## Canis lupus Profilin (PFN1) [F1Q3Y0]

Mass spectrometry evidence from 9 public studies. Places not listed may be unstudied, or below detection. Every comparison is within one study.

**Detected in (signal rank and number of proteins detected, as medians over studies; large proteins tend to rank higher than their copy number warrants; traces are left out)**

endothelial colony-forming cells | no. 9 of 7200 (1 study)
SI-6 cells (Canis lupus familiaris with Influenza A virus) | no. 140 of 1300 (1 study)
MDCK cells (Canis lupus familiaris with Influenza A virus) | no. 140 of 1300 (1 study)
mammary tumor | no. 280 of 2000 (1 study)
mammary gland stroma | no. 93 of 160 (1 study)
cerebrospinal fluid | no. 320 of 1000 (1 study)

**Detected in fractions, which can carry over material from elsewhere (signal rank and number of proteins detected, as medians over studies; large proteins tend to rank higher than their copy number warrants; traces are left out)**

jejunum, mucus | no. 47 of 3500 (1 study)
cecum, mucus | no. 50 of 2700 (1 study)
duodenum, mucus | no. 57 of 3300 (1 study)
ileum, mucus | no. 56 of 3100 (1 study)
distal colon, mucus | no. 66 of 3600 (1 study)
proximal colon, mucus | no. 68 of 3200 (1 study)
adipose-derived mesenchymal stem cells, culture medium | no. 110 of 580 (2 studies)
cerebrospinal fluid, extracellular vesicles | no. 210 of 1300 (1 study)
dog uterine stromal cells, extracellular vesicles | no. 290 of 2200 (1 study)

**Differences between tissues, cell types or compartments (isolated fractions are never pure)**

pooled cerebrospinal fluid from dogs; SEC fraction 3 (EV-enriched) vs intact CSF: 2.6-fold higher (n=3)
pooled cerebrospinal fluid from dogs; SEC fraction 3 vs SEC fraction 5: 140-fold higher (n=3)